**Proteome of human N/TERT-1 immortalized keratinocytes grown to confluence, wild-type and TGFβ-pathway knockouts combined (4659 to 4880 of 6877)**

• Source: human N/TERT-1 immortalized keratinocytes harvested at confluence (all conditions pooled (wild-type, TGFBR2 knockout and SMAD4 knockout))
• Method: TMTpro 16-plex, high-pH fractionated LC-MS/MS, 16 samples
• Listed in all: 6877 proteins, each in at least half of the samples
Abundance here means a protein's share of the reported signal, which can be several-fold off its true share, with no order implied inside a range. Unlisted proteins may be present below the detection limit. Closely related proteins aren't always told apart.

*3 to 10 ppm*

| Gene | Protein |
| --- | --- |
| AAK1 | AP2-associated protein kinase 1 |
| ABCC3 | ATP-binding cassette sub-family C member 3 |
| ABHD6 | Monoacylglycerol lipase ABHD6 |
| ACTR10 | Actin-related protein 10 |
| ACTR5 | Actin-related protein 5 |
| ADCK5 | Uncharacterized aarF domain-containing protein kinase 5 |
| ADCY9 | Adenylate cyclase type 9 |
| AFG1L | AFG1-like ATPase |
| AIP | AH receptor-interacting protein |
| ALG10 | Dol-P-Glc:Glc(2)Man(9)GlcNAc(2)-PP-Dol alpha-1,2-glucosyltransferase |
| ALG14 | UDP-N-acetylglucosamine transferase subunit ALG14 |
| ALG3 | Dol-P-Man:Man(5)GlcNAc(2)-PP-Dol alpha-1,3-mannosyltransferase |
| ALKBH5 | RNA demethylase ALKBH5 |
| AMACR | Alpha-methylacyl-CoA racemase |
| ANAPC4 | Anaphase-promoting complex subunit 4 |
| ANO9 | Anoctamin-9 |
| AREL1 | Apoptosis-resistant E3 ubiquitin protein ligase 1 |
| ASL | Argininosuccinate lyase |
| ATAD2B | ATPase family AAA domain-containing protein 2B |
| ATXN1L | Ataxin-1-like |
| AURKB | Aurora kinase B |
| B3GNT2 | N-acetyllactosaminide beta-1,3-N-acetylglucosaminyltransferase 2 |
| BABAM1 | BRISC and BRCA1-A complex member 1 |
| BAP1 | Ubiquitin carboxyl-terminal hydrolase BAP1 |
| BHLHE40 | Class E basic helix-loop-helix protein 40 |
| BORCS5 | BLOC-1-related complex subunit 5 |
| BRWD1 | Bromodomain and WD repeat-containing protein 1 |
| C2orf49 | Ashwin |
| CBLL1 | E3 ubiquitin-protein ligase Hakai |
| CCDC71 | Coiled-coil domain-containing protein 71 |
| CCDC71L | Coiled-coil domain-containing protein 71L |
| CCN2 | CCN family member 2 |
| CCNY | Cyclin-Y |
| CCZ1B | Vacuolar fusion protein CCZ1 homolog B |
| CDCA8 | Borealin |
| CEACAM6 | Cell adhesion molecule CEACAM6 |
| CENPT | Centromere protein T |
| CERS4 | Ceramide synthase 4 |
| CIC | Protein capicua homolog |
| CLK1 | Dual specificity protein kinase CLK1 |
| CMSS1 | Protein CMSS1 |
| COA1 | Cytochrome c oxidase assembly factor 1 homolog |
| CREBBP | CREB-binding protein |
| CRKL | Crk-like protein |
| CTTNBP2NL | CTTNBP2 N-terminal-like protein |
| CYB561 | Transmembrane ascorbate-dependent reductase CYB561 |
| CYP27B1 | 25-hydroxyvitamin D-1 alpha hydroxylase, mitochondrial |
| DCUN1D3 | DCN1-like protein 3 |
| DENND2C | DENN domain-containing protein 2C |
| DIPK1A | Divergent protein kinase domain 1A |
| DPP9 | Dipeptidyl peptidase 9 |
| DSG1 | Desmoglein-1 |
| DYNC1LI1 | Cytoplasmic dynein 1 light intermediate chain 1 |
| DYNLRB1 | Dynein light chain roadblock-type 1 |
| EIF2AK4 | eIF-2-alpha kinase GCN2 |
| ELL | RNA polymerase II elongation factor ELL |
| ELOVL4 | Very long chain fatty acid elongase 4 |
| EML2 | Echinoderm microtubule-associated protein-like 2 |
| EPHB2 | Ephrin type-B receptor 2 |
| EPHX2 | Bifunctional epoxide hydrolase 2 |
| ESRP2 | Epithelial splicing regulatory protein 2 |
| ESRRA | Steroid hormone receptor ERR1 |
| ESS2 | Splicing factor ESS-2 homolog |
| EZH2 | Histone-lysine N-methyltransferase EZH2 |
| FADS1 | Acyl-CoA (8-3)-desaturase |
| FAM111B | Serine protease FAM111B |
| FAM8A1 | Protein FAM8A1 |
| FBLIM1 | Filamin-binding LIM protein 1 |
| FDX2 | Ferredoxin-2, mitochondrial |
| FGFR3 | Fibroblast growth factor receptor 3 |
| FRAS1 | Extracellular matrix organizing protein FRAS1 |
| FTSJ1 | tRNA (cytidine(32)/guanosine(34)-2'-O)-methyltransferase |
| FYN | Tyrosine-protein kinase Fyn |
| GALNT12 | Polypeptide N-acetylgalactosaminyltransferase 12 |
| GET1 | Guided entry of tail-anchored proteins factor 1 |
| GGCT | Gamma-glutamylcyclotransferase |
| GMEB1 | Glucocorticoid modulatory element-binding protein 1 |
| GMFB | Glia maturation factor beta |
| GOT1 | Aspartate aminotransferase, cytoplasmic |
| GPAM | Glycerol-3-phosphate acyltransferase 1, mitochondrial |
| GRAMD1A | Protein Aster-A |
| GRPEL2 | GrpE protein homolog 2, mitochondrial |
| HDAC3 | Histone deacetylase 3 |
| HEG1 | Protein HEG homolog 1 |
| HGSNAT | Heparan-alpha-glucosaminide N-acetyltransferase |
| HMGXB4 | HMG domain-containing protein 4 |
| HYCC1 | Hyccin |
| INPP5A | Inositol polyphosphate-5-phosphatase A |
| IRF6 | Interferon regulatory factor 6 |
| JMJD1C | Probable JmjC domain-containing histone demethylation protein 2C |
| KDM5C | Lysine-specific demethylase 5C |
| KIAA0040 | Uncharacterized protein KIAA0040 |
| KIF4A | Chromosome-associated kinesin KIF4A |
| LCN2 | Neutrophil gelatinase-associated lipocalin |
| LMBRD1 | Lysosomal cobalamin transport escort protein LMBD1 |
| LRCH3 | DISP complex protein LRCH3 |
| LRIF1 | Ligand-dependent nuclear receptor-interacting factor 1 |
| LRRC40 | Leucine-rich repeat-containing protein 40 |
| LRRC7 | Leucine-rich repeat-containing protein 7 |
| MATN2 | Matrilin-2 |
| MAZ | Myc-associated zinc finger protein |
| MBIP | MAP3K12-binding inhibitory protein 1 |
| MCC | Colorectal mutant cancer protein |
| MCEE | Methylmalonyl-CoA epimerase, mitochondrial |
| MCRS1 | Microspherule protein 1 |
| MICAL3 | [F-actin]-monooxygenase MICAL3 |
| MITD1 | MIT domain-containing protein 1 |
| MLST8 | Target of rapamycin complex subunit LST8 |
| MNT | Max-binding protein MNT |
| MTNAP1 | Mitochondrial nucleoid-associated protein 1 |
| MTRF1L | Peptide chain release factor 1-like, mitochondrial |
| NAAA | N-acylethanolamine-hydrolyzing acid amidase |
| NACC1 | Nucleus accumbens-associated protein 1 |
| NCK1 | SH2/SH3 adapter protein NCK1 |
| NDRG3 | Protein NDRG3 |
| NFYB | Nuclear transcription factor Y subunit beta |
| NFYC | Nuclear transcription factor Y subunit gamma |
| NIPAL3 | NIPA-like protein 3 |
| NMD3 | 60S ribosomal export protein NMD3 |
| NOCT | Nocturnin |
| NOMO3 | BOS complex subunit NOMO3 |
| NPAT | Protein NPAT |
| NSL1 | Kinetochore-associated protein NSL1 homolog |
| OVCA2 | Esterase OVCA2 |
| PCDHGC3 | Protocadherin gamma-C3 |
| PCNP | PEST proteolytic signal-containing nuclear protein |
| PDCD7 | Programmed cell death protein 7 |
| PDSS2 | All trans-polyprenyl-diphosphate synthase PDSS2 |
| PDXDC1 | Pyridoxal-dependent decarboxylase domain-containing protein 1 |
| PGAM4 | Probable phosphoglycerate mutase 4 |
| PGAP4 | GPI-N-acetylgalactosamine transferase PGAP4 |
| PKN2 | Serine/threonine-protein kinase N2 |
| PLEKHA4 | Pleckstrin homology domain-containing family A member 4 |
| PLTP | Phospholipid transfer protein |
| PNKP | Bifunctional polynucleotide phosphatase/kinase |
| POLD2 | DNA polymerase delta subunit 2 |
| POLG2 | DNA polymerase subunit gamma-2 |
| POLR3F | DNA-directed RNA polymerase III subunit RPC6 |
| PPAT | Amidophosphoribosyltransferase |
| PPME1 | Protein phosphatase methylesterase 1 |
| PPP2R5A | Serine/threonine-protein phosphatase 2A 56 kDa regulatory subunit alpha isoform |
| PPP2R5C | Serine/threonine-protein phosphatase 2A 56 kDa regulatory subunit gamma isoform |
| PRKRIP1 | PRKR-interacting protein 1 |
| PRPS1 | Ribose-phosphate pyrophosphokinase 1 |
| PTGR2 | Prostaglandin reductase 2 |
| PTPN11 | Tyrosine-protein phosphatase non-receptor type 11 |
| PTRHD1 | Putative peptidyl-tRNA hydrolase PTRHD1 |
| PUM2 | Pumilio homolog 2 |
| RAB5IF | GEL complex subunit OPTI |
| RBFA | Putative ribosome-binding factor A, mitochondrial |
| RBX1 | E3 ubiquitin-protein ligase RBX1 |
| REST | RE1-silencing transcription factor |
| RGS20 | Regulator of G-protein signaling 20 |
| RMDN2 | Regulator of microtubule dynamics protein 2 |
| RNF139 | E3 ubiquitin-protein ligase RNF139 |
| RPAP3 | RNA polymerase II-associated protein 3 |
| S100A12 | Protein S100-A12 |
| SDE2 | Splicing regulator SDE2 |
| SDHAF3 | Succinate dehydrogenase assembly factor 3, mitochondrial |
| SDHC | Succinate dehydrogenase cytochrome b560 subunit, mitochondrial |
| SELENOM | Selenoprotein M |
| SERF2 | Small EDRK-rich factor 2 |
| SETD3 | Actin-histidine N-methyltransferase |
| SGTA | Small glutamine-rich tetratricopeptide repeat-containing protein alpha |
| SH3BGRL | Adapter SH3BGRL |
| SHKBP1 | SH3KBP1-binding protein 1 |
| SIRT2 | NAD-dependent protein deacetylase sirtuin-2 |
| SLC25A26 | Mitochondrial S-adenosylmethionine carrier protein |
| SLC2A9 | Solute carrier family 2, facilitated glucose transporter member 9 |
| SLC30A6 | Zinc transporter 6 |
| SLC35F2 | Solute carrier family 35 member F2 |
| SLC49A4 | Solute carrier family 49 member 4 |
| SLC9A7 | Sodium/hydrogen exchanger 7 |
| SMG6 | Telomerase-binding protein EST1A |
| SNAP47 | Synaptosomal-associated protein 47 |
| SNX19 | Sorting nexin-19 |
| SORD | Sorbitol dehydrogenase |
| SP1 | Transcription factor Sp1 |
| SPPL2A | Signal peptide peptidase-like 2A |
| SPRYD3 | SPRY domain-containing protein 3 |
| STARD3 | StAR-related lipid transfer protein 3 |
| STK10 | Serine/threonine-protein kinase 10 |
| SUGCT | Succinyl-CoA:glutarate CoA-transferase |
| TADA2B | Transcriptional adapter 2-beta |
| TAOK2 | Serine/threonine-protein kinase TAO2 |
| TGFB2 | Transforming growth factor beta-2 proprotein |
| THG1L | Probable tRNA(His) guanylyltransferase |
| TMEM120A | Transmembrane protein 120A |
| TMEM184B | Transmembrane protein 184B |
| TMEM186 | Transmembrane protein 186 |
| TMEM54 | Transmembrane protein 54 |
| TMSB4X | Thymosin beta-4 |
| TNFRSF6B | Tumor necrosis factor receptor superfamily member 6B |
| TNRC18 | Trinucleotide repeat-containing gene 18 protein |
| TOMM34 | Mitochondrial import receptor subunit TOM34 |
| TOP3A | DNA topoisomerase 3-alpha |
| TP53 | Cellular tumor antigen p53 |
| TPST2 | Protein-tyrosine sulfotransferase 2 |
| TRAF7 | E3 ubiquitin-protein ligase TRAF7 |
| TRIM38 | E3 ubiquitin-protein ligase TRIM38 |
| TRMT11 | tRNA (guanine(10)-N(2))-methyltransferase TRMT11 |
| TXNDC15 | Thioredoxin domain-containing protein 15 |
| UBE2K | Ubiquitin-conjugating enzyme E2 K |
| UBXN6 | UBX domain-containing protein 6 |
| UNC93B1 | Protein unc-93 homolog B1 |
| UPK3BL2 | Uroplakin-3b-like protein 2 |
| URI1 | Unconventional prefoldin RPB5 interactor 1 |
| USP6NL | USP6 N-terminal-like protein |
| VPS41 | Vacuolar protein sorting-associated protein 41 homolog |
| WBP4 | WW domain-binding protein 4 |
| WDFY2 | WD repeat and FYVE domain-containing protein 2 |
| WDR44 | WD repeat-containing protein 44 |
| WDR6 | tRNA (34-2'-O)-methyltransferase regulator WDR6 |
| WDR70 | WD repeat-containing protein 70 |
| WDR83 | WD repeat domain-containing protein 83 |
| ZBTB21 | Zinc finger and BTB domain-containing protein 21 |
| ZCRB1 | Zinc finger CCHC-type and RNA-binding motif-containing protein 1 |
| ZFP36L2 | mRNA decay activator protein ZFP36L2 |
| ZNF224 | Zinc finger protein 224 |
| ZNF280C | Zinc finger protein 280C |
| ZNF407 | Zinc finger protein 407 |
| ZNF724 | Zinc finger protein 724 |